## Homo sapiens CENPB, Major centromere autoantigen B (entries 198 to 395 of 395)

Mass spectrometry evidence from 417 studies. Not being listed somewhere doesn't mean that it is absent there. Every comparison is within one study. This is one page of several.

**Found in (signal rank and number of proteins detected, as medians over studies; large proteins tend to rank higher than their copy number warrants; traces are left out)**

* colorectal cancer organoids — no. 3800 of 6400 (1 study)
* dermal fibroblasts — no. 3700 of 5900 (3 studies, 2800 to 3700)
* HEL cells — no. 3600 of 5500 (1 study)
* OCI-Ly1 cells — no. 4300 of 7900 (1 study)
* foreskin fibroblasts — no. 3300 of 4800 (1 study)
* Kasumi-1 cells — no. 3700 of 5900 (1 study)
* HCT116 cells — no. 4300 of 7800 (9 studies, middle half 3700 to 5100)
* A375R cells — no. 3600 of 5600 (1 study)
* SU.86.86 cells — no. 4300 of 7900 (1 study)
* OPM-2 cells — no. 4400 of 8100 (1 study)
* HPAF-II cells — no. 3400 of 4900 (1 study)
* cultured cancer cells — no. 4500 of 8300 (1 study)
* prostate cancer cells — no. 4800 of 9600 (1 study)
* OCI-AML3 cells — no. 3800 of 6000 (1 study)
* HFF-1 cells — no. 4200 of 7200 (2 studies, 3700 to 4600)
* embryonic stem cells — no. 4700 of 9300 (2 studies, 4000 to 5500)
* LPS141 cells — no. 4000 of 6600 (1 study)
* naive T cells — no. 3600 of 5400 (1 study)
* peripheral blood leukemia cells — no. 3800 of 5800 (1 study)
* HUVEC-CS cells — no. 3800 of 5900 (1 study)
* cerebral organoids — no. 4400 of 7800 (1 study)
* MCF7 and T47D cells — no. 4300 of 7400 (1 study)
* AMO-1 cells — no. 3600 of 5300 (1 study)
* iPSC-derived neural cells — no. 4500 of 8300 (1 study)
* HFFF-TERT fibroblasts (Homo sapiens with human cytomegalovirus) — no. 3800 of 5800 (1 study)
* LGG275 astrocytoma cells — no. 3600 of 5300 (1 study)
* DKFZ-BT40 cells — no. 3800 of 5600 (1 study)
* A549-ACE2 cells (Homo sapiens with Severe acute respiratory syndrome-related coronavirus) — no. 3800 of 5700 (1 study)
* Calu-3 cells — no. 4300 of 7400 (2 studies, 3400 to 5200)
* OVCAR-3 cells — no. 4700 of 8700 (2 studies, 4000 to 5300)
* fibroblasts (Homo sapiens with human cytomegalovirus) — no. 4100 of 6600 (1 study)
* COR-L24 cells — no. 4700 of 8500 (1 study)
* NALM-6 cells — no. 4600 of 8100 (1 study)
* TIG-3 cells — no. 4100 of 6700 (1 study)
* SIG-M5 cells — no. 3900 of 5800 (1 study)
* CD34+ hematopoietic stem/progenitor cells — no. 4200 of 7000 (1 study)
* tumor — no. 4000 of 6200 (1 study)
* HEK293 Flp-In cells — no. 4700 of 8400 (1 study)
* ovarian tumor — no. 4600 of 8100 (2 studies, 4200 to 5100)
* KG-1a cells — no. 4000 of 6000 (1 study)
* SET-2 cells — no. 4000 of 5900 (1 study)
* colorectal tumor — no. 5200 of 10000 (1 study)
* Mono-Mac-6 cells — no. 4100 of 6000 (1 study)
* lung tumor — no. 4300 of 6600 (2 studies, 4100 to 4400)
* UT-7 cells — no. 4000 of 5900 (1 study)
* liver sinusoidal endothelial cells — no. 4400 of 6800 (1 study)
* iPSC-derived astrocytes (Homo sapiens with JC polyomavirus) — no. 4600 of 7600 (1 study)
* iPSC-derived retinal pigment epithelium — no. 4600 of 7600 (1 study)
* MFM223 and MDA-MB-231 cells — no. 4400 of 6900 (1 study)
* mobilized peripheral blood CD34+ cells — no. 4900 of 8300 (1 study)
* induced pluripotent stem cells — no. 4800 of 8000 (4 studies, 1700 to 6000)
* Huh7 cells (Homo sapiens with SARS coronavirus) — no. 4300 of 6500 (1 study)
* NCI-H2030 cells — no. 4800 of 7900 (1 study)
* iPSC-derived microglia — no. 4300 of 6500 (1 study)
* RKO cells — no. 4600 of 7300 (3 studies, 3300 to 4900)
* KG-1 cells — no. 4200 of 6000 (1 study)
* Hep3B2.1-7 cells — no. 4400 of 6600 (1 study)
* HPAC cells — no. 4200 of 6100 (1 study)
* iPSC-derived macrophages — no. 5200 of 9100 (1 study)
* liver metastasis — no. 4600 of 7000 (1 study)
* lung — no. 5400 of 9800 (2 studies, 4900 to 6000)
* metastatic pancreatic ductal adenocarcinoma tumor — no. 4600 of 7000 (1 study)
* Flp-In 293 cells — no. 4800 of 7700 (1 study)
* Ramos cells — no. 4500 of 6600 (1 study)
* embryoid bodies — no. 5400 of 9500 (1 study)
* induced neurons — no. 4900 of 7600 (3 studies, 3600 to 5200)
* MM.1S cells — no. 4700 of 7000 (3 studies, 3600 to 4700)
* cancer cell lines — no. 4800 of 7300 (1 study)
* AsPC-1 cells — no. 4600 of 6700 (1 study)
* A-498 cells — no. 4900 of 7400 (1 study)
* iPSC-derived cardiomyocytes — no. 6000 of 11000 (1 study)
* brain endothelial cells — no. 5300 of 8500 (1 study)
* Calu-3 cells (Homo sapiens with Severe acute respiratory syndrome coronavirus 2) — no. 5000 of 7400 (3 studies, 3700 to 5300)
* pancreatic tumor — no. 5300 of 8200 (2 studies, 4900 to 5600)
* bone marrow mesenchymal stem cells — no. 4900 of 7100 (1 study)
* SW1990 cells — no. 4900 of 7000 (1 study)
* kidney endothelial cells — no. 5400 of 8500 (1 study)
* kidney tubular epithelial cells — no. 5700 of 9200 (1 study)
* aortic endothelial cells — no. 5500 of 8600 (1 study)
* H441 cells — no. 5200 of 7600 (1 study)
* lung endothelial cells — no. 5700 of 8500 (1 study)
* liver endothelial cells — no. 5900 of 8400 (1 study)

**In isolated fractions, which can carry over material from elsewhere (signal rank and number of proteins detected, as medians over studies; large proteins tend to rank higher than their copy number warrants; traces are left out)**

* RPE1 cells, chromatin — no. 560 of 4600 (1 study)
* U2OS cells, chromatin — no. 620 of 3600 (2 studies, 520 to 710)
* HEK293 cells, chromatin — no. 1100 of 4500 (1 study)
* Huh7 cells, nucleus — no. 1100 of 4200 (1 study)
* IMR-90 cells, insoluble fraction — no. 1600 of 7300 (1 study)
* glioblastoma cells, mitochondria-associated membranes — no. 1900 of 7500 (1 study)
* fibroblasts, nucleus (Homo sapiens with Murine respirovirus) — no. 1900 of 6600 (1 study)
* fibroblasts, nucleus — no. 2000 of 6600 (1 study)

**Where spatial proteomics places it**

* nucleus — NCI-H2009 cells, NCI-H727 cells, HEK293 cells, iNeurons
* chromatin — U2OS cells, A549 cells

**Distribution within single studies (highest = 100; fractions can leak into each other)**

* thyroid cancer cells 100, central nervous system cancer cell lines 71, urinary tract cancer cells 70, bone cancer cell lines 67, down to haematopoietic and lymphoid cancer cell lines 37
* SUM185PE cells 100, BT-549 cells 91, HCC1937 cells 78, MDA-MB-231 cells 66, down to HCC2157 cells 50
* MOLM-13 cells 100, OCI-AML2 cells 99, PL-21 cells 90, MV4-11 cells 68, down to PLB-985 cells 17
* RPMI-7951 cells 100, A375 cells 49, SH-4 cells 46, G-361 cells 44, down to SK-MEL-1 cells 30
* TT cells 100, KYSE-270 cells 69, COR-L24 cells 47, SU.86.86 cells 46
* PH5CH hepatocytes 100, HLF cells 97, SNU-387 cells 90, HLE cells 82, down to PLC/PRF/5 cells 11
* MCF7 cells 100, SK-MEL-147 cells 91, BLM cells 83, NCI-H1975 cells 70, down to NCI-H2030 cells 25
* PH5CH-LTm cells 100, PH5CM-LTb1 cells 90, PH5CH cells 56, HLF cells 55, down to PLC/PRF/5 cells 6
* GIN31 cells 100, GIN8 cells 99, GIN28 cells 77, astrocytes 37
* fractions of neural stem cells: nucleus 100, whole 41, cytosol 23

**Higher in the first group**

* BT-549 triple-negative breast cancer cells vs non-tumorigenic MCF-10A cells, in human BT-549 breast cancer cells vs human MCF-10A breast epithelial cells: 3.2× (n=9)
* day 25 vs day 0 of differentiation, in human cerebral organoids derived from stem cells: 2.1× (n=4)
* cortical organoids (IDMA medium) vs undifferentiated iPSCs, in 10-week cortical organoids differentiated from human induced pluripotent stem cells vs human induced pluripotent stem cells (UCLiOO017-A-1 line): quantified only in IDMA organoid (n=3)
* everolimus vs DMSO, in CT5-3hTERT cancer-associated fibroblast spheroids: 1.7× (n=3)
* invasive carcinoma vs FOXJ1-negative epithelium, in laser-microdissected epithelial cells from human fallopian tube lesions and high-grade serous carcinoma: 1.7× (n=6)
* cPDS vs untreated, in human HEK293T cells: 2.4× (n=5)
* venetoclax-azacitidine resistant subline vs parental, in human HL-60 acute myeloid leukemia cells: 4.3× (n=4)
* narciclasine (24 h) vs DMSO, in human HMC3 microglial cells: 1.6× (n=3)
* day 7 vs day 0 of differentiation, in human imBMEP-A immortalized bone marrow erythroid progenitor cells: 2.6× (n=8)
* Ngn2-induced neurons (18 days) vs hiPSCs, in human hiPSC-derived Ngn2-induced neurons vs human hiPSCs: 2× (n=2)
* day 7 of neuronal induction vs undifferentiated iPSCs, in human iPSC-derived cells carrying doxycycline-inducible NGN2, cultured feeder-free: 2.2× (n=3)
* day 14 of neuronal induction vs undifferentiated iPSCs, in human iPSC-derived cells carrying doxycycline-inducible NGN2, cultured feeder-free: 2.4× (n=3)
* day 3 of neuronal differentiation vs undifferentiated iPSCs, in human KOLF2.1J iPSCs differentiated into neurons in culture: 2.7× (n=5)
* day 7 of neuronal differentiation vs undifferentiated iPSCs, in human KOLF2.1J iPSCs differentiated into neurons in culture: 3.7× (n=5)
* day 10 of neuronal differentiation vs undifferentiated iPSCs, in human KOLF2.1J iPSCs differentiated into neurons in culture: 2.5× (n=5)
* day 14 of neuronal differentiation vs undifferentiated iPSCs, in human KOLF2.1J iPSCs differentiated into neurons in culture: 1.6× (n=5)
* day 7 of differentiation vs day 0 iPSCs, in human Ff-I01 iPSCs differentiated into hepatocyte-like cells in 2D culture: 2× (n=3)
* day 9 of differentiation vs day 0 iPSCs, in human Ff-I01 iPSCs differentiated into hepatocyte-like cells in 2D culture: 1.6× (n=3)
* day 11 of differentiation vs day 0 iPSCs, in human Ff-I01 iPSCs differentiated into hepatocyte-like cells in 2D culture: 1.6× (n=3)
* large cell neuroendocrine carcinoma vs adenocarcinoma, in early-stage non-small cell lung cancer tumours: 1.5× (n=10)
* 500 nM decitabine vs untreated, in human SKOV3-IP1 ovarian cancer cells: 1.7× (n=3)
* MVA infection (12 h) vs mock-infected (12 h), in PMA-differentiated human THP-1 macrophages: 1.4× (n=2)
* MVA infection with cytosine arabinoside (12 h) vs mock-infected (12 h), in PMA-differentiated human THP-1 macrophages: 1.3× (n=2)
* temozolomide for 6 days vs untreated, in human U251 glioblastoma cells under continuous temozolomide treatment: 1.6× (n=5)
* H2O2 (60 min) vs untreated, in chromatin fraction of human U2OS cells: 1.6× (n=4)
* DON vs untreated, in human U937 promonocytic cells: 1.3× (n=3)
* DON plus prostratin vs untreated, in human U937 promonocytic cells: 1.4× (n=3)

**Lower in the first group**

* bleomycin (60 ug/mL, 72 h) vs DMSO control, in human A549 lung adenocarcinoma cells: 1.9× (n=5)
* EBV infection (2 days) vs uninfected, in primary B cells isolated from human peripheral blood and cultured: 1.8× (n=3)
* EBV infection (4 days) vs uninfected, in primary B cells isolated from human peripheral blood and cultured: 2.4× (n=3)
* EBV infection (7 days) vs uninfected, in primary B cells isolated from human peripheral blood and cultured: 2.4× (n=3)
* EBV infection (14 days) vs uninfected, in primary B cells isolated from human peripheral blood and cultured: 2.8× (n=3)
* EBV infection (28 days) vs uninfected, in primary B cells isolated from human peripheral blood and cultured: 2.6× (n=3)
* gefitinib-resistant HCC827/GR vs parental HCC827, in human HCC827 lung adenocarcinoma cells: 2.6× (n=3)
* COX6B1 knockout vs wild type, in human HEK293 cells: 1.6× (n=3)
* chronic heat stress 39 °C for 4 days vs 37 °C, Hsp90α knockout, in human HEK293T cells: 1.8× (n=3)
* chronic heat stress 39 °C for 4 days vs 37 °C, Hsp90β knockout, in human HEK293T cells: 1.5× (n=3)
* replicative senescent vs proliferative, both ATP-supplemented, in NP-40-insoluble fraction of human IMR90 lung fibroblasts: 1.6× (n=4)
* Inflachromene (5 days) vs untreated, in proliferative early-passage human IMR90 lung fibroblasts: 1.9× (n=3)
* serum starvation (0.01% FBS, 1 day) vs complete medium, in proliferative early-passage human IMR90 lung fibroblasts: 1.9× (n=3)
* induced hepatocytes vs iPSCs, both control, in induced hepatocytes differentiated from human iPSCs in culture vs human induced pluripotent stem cells: 2.5× (n=5)
* iPSC 201B7 vs parental dermal fibroblasts, in human induced pluripotent stem cells 201B7 vs human dermal fibroblasts HDF1388 in culture: 8.4× (n=3)
* day 28 of neuronal differentiation vs undifferentiated iPSCs, in human KOLF2.1J iPSCs differentiated into neurons in culture: 1.6× (n=5)
* differentiation day 3 (72 h) vs proliferating myoblasts (day -1), in immortalized human KM155C25 skeletal muscle satellite cells: 1.4× (n=3)
* differentiation day 4 (96 h) vs proliferating myoblasts (day -1), in immortalized human KM155C25 skeletal muscle satellite cells: 1.4× (n=3)
* co-culture with neural progenitor cells vs spheroids alone, in human MCF-7 breast cancer cells FACS-sorted from 3D spheroids: 1.4× (n=4)
* palbociclib (7 days) vs DMSO, in serum-containing medium, in human MDA-MB-231 breast cancer cells: 1.9× (n=2)
* palbociclib (7 days) vs DMSO, serum-free medium for the last 24 h, in human MDA-MB-231 breast cancer cells: 1.8× (n=3)
* RMC-7977 (168 h) vs DMSO, in human PANC-1 pancreatic cancer cells: 1.9× (n=3)
* day 8 vs day 0 of neuronal induction, 2D culture, in human ReNcell neural stem cells differentiated into neurons: 1.3× (n=2)
* day 18 vs day 0 of neuronal induction, 2D culture, in human ReNcell neural stem cells differentiated into neurons: 1.4× (n=2)
* FT671 vs DMSO, undifferentiated, in human SH-SY5Y neuroblastoma cells: 1.7× (n=3)
* differentiation for 10 days vs undifferentiated, wild type, in human SH-SY5Y neuroblastoma cells: 3.4× (n=3)
* VZV infection (48 h) vs uninfected, in human SK-N-BE2 neuroblastoma cells: 1.6× (n=12)
* aging vs control, in human WI-38 fibroblast cells: 1.8×

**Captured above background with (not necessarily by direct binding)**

* V5-CT45 pull-down vs V5 alone, in anti-V5 pull-downs from human COV318 ovarian cancer cells: quantified only in COV318 V5-CT45 (n=3)
* GFP-ELOF1 pull-down vs GFP alone, after UV, in GFP pull-downs from chromatin-enriched fractions of human cells: quantified only in ELOF1 UV (n=4)
* mutant GFP-ELOF1 pull-down vs GFP alone, after UV, in GFP pull-downs from chromatin-enriched fractions of human cells: quantified only in ELOF1 mutant UV (n=4)
* RING1B pull-down vs IgG control, cycling cells, in anti-RING1B pull-downs from human fibroblasts vs anti-IgG pull-downs from human fibroblasts: quantified only in Cycling RING1B (n=3)
* RING1B pull-down vs IgG control, quiescent cells, in anti-RING1B pull-downs from human fibroblasts vs anti-IgG pull-downs from human fibroblasts: quantified only in Quiescent RING1B (n=3)
* KAT6A wild-type pull-down vs GFP alone, in anti-FLAG pull-downs from human HEK293 cells stably expressing FLAG-HA-tagged proteins: quantified only in KAT6A wild-type (n=2)
* KAT6A WH1 KQ-AA mutant pull-down vs GFP alone, in anti-FLAG pull-downs from human HEK293 cells stably expressing FLAG-HA-tagged proteins: quantified only in KAT6A WH1 mutant (n=3)
* eGFP-FAN1 pull-down vs parental cells without GFP-FAN1, in GFP-Trap pull-downs from nuclear-enriched extracts of human HEK293 Flp-In T-REx cells: quantified only in eGFP-FAN1 bait (n=4)
* GlcNAz labeling vs no GlcNAz, in GlcNAz click-chemistry pull-downs from human HEK293T cells: 4.5× (n=3)
* H1.2 pull-down vs empty beads, in Strep-Tactin pull-downs from human HEK293T cell lysate: quantified only in H1.2 (n=3)
* H1.2 pull-down vs beads only, in Strep-tag pull-downs from human HEK293T cell lysate with recombinant H1.2 bait vs Strep-tag pull-downs from human HEK293T cell lysate with no bait protein: quantified only in H1.2 wild-type (n=3)
* VPS72 antibody IP vs GFP antibody IP, in native mononucleosome chromatin immunoprecipitates from human HEK293T cells: quantified only in VPS72 IP (n=2)
* H3K9me3-targeted ProtA-Turbo vs IgG-targeted control, in streptavidin pull-downs after antibody-targeted ProtA-Turbo biotinylation in human MCF7 cells: 2.6× (n=3)
* CXXC1 pull-down vs IgG control, in anti-IgG, anti-CXXC1 and anti-SETD1 immunoprecipitations from human multiple myeloma cells: quantified only in CXXC1 IP (n=4)
* V5-CT45 pull-down vs V5 alone, in anti-V5 pull-downs from human OVCAR5 ovarian cancer cells: quantified only in OVCAR5 V5-CT45 (n=3)
* UVC-irradiated EdU-labelled vs UVC-irradiated unlabelled, in anti-EdU/streptavidin pull-downs of repaired chromatin from hTert-immortalised human skin fibroblasts: 3.8× (n=3)
* anti-SUMO2/3 IP vs control IgG IP, in wild-type cells, in immunoprecipitates from human U2OS cells: 20× (n=3)
* anti-SUMO2/3 IP vs control IgG IP, in SENP3 knockout cells, in immunoprecipitates from human U2OS cells: quantified only in KO SUMO2/3 IP (n=3)
* H3K9me3-targeted ProtA-Turbo vs IgG-targeted control, in streptavidin pull-downs after antibody-targeted ProtA-Turbo biotinylation in human U937 cells: 8.8× (n=3)
* Cav-1 pull-down vs IgG isotype control pull-down, in anti-Cav-1 pull-downs from human XG-21 myeloma cells vs anti-IgG isotype control pull-downs from human XG-21 myeloma cells: quantified only in Cav-1 IP (n=5)

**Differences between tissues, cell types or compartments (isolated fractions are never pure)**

* late vs early endosomes, infected without amphotericin B, in Homo sapiens A549 cells: 2.4× higher (n=3)
* primary adipocytes vs stromal vascular fraction, in Homo sapiens: 2× lower (n=7)
* nucleus vs cytosol, resting cells, in Homo sapiens CD4+ T cells: 10× higher (n=3)
* nucleus vs cytoplasm in mock-infected cells, in Homo sapiens cultured cells: quantified only in mock nucleus (n=4)
* foreskin fibroblasts vs H9 embryonic stem cells, in Homo sapiens: 1.7× higher (n=3)
* immortalized HCMEC/D3 cells vs primary HBMVEC, in Homo sapiens: 1.5× higher (n=3)
* nuclear fraction vs cytoplasmic fraction, in Homo sapiens HEK293F cells: quantified only in nucleus input (n=4)
* HepG2 cells vs PH5CH hepatocytes, in Homo sapiens: 2.2× lower (n=3)
* CD44-negative GLAST-negative oligodendrocyte-like cells vs CD44-positive GLAST-positive astrocyte-like cells, in sorted cells of the IDH1-mutant astrocytoma-derived line LGG275 after growth factor withdrawal: 1.6× higher (n=3)
* nucleus vs whole cell input, in human neural stem cells: 2.4× higher (n=4)
* nucleus vs cytosol, in human neural stem cells: 4.4× higher (n=4)
* hSYN1::dTomato+ neurons vs SOX2::EGFP+ progenitors at day 60, in Homo sapiens: 1.4× lower (n=3)

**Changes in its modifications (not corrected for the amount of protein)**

* S156 phosphorylation (P07199): 10% serum (10 min) vs untreated, in human BT-474 cells: 1.6× lower (n=4)
* S156 phosphorylation (P07199): 10% serum (10 min) vs untreated, in human cardiac myocytes (HCM) in culture: 1.9× lower (n=4)
* S156 phosphorylation (P07199): activation for 15 min vs unstimulated, in human Jurkat T cells: 1.5× higher (n=3)
* S156 phosphorylation (P07199): 500 nM HSND80 (24 h) vs DMSO, in human MDA-MB-231 breast cancer cells: 1.9× lower (n=4)
* S156 phosphorylation (P07199): 10% serum (10 min) vs untreated, in human ML-1 cells: 1.8× lower (n=4)
* S156 phosphorylation (P07199): DYRK1B-SFB overexpression (doxycycline, 36 h) vs DYRK1B control line, in human RPE1 epithelial cells: 1.8× lower (n=2)
* S156 phosphorylation (P07199): SCF (30 min) vs untreated, in human skin-derived mast cells cultured from skin: 2.2× higher (n=3)
* S156 phosphorylation (P07199): SCF (30 min) vs untreated, in human skin-derived mast cells cultured from foreskin tissue: 2.2× higher (n=3)
* S156 phosphorylation (P07199): hypoxia and glucose deprivation vs normoxia and glucose-replete, in human T24 bladder cancer cells: 1.9× lower (n=3)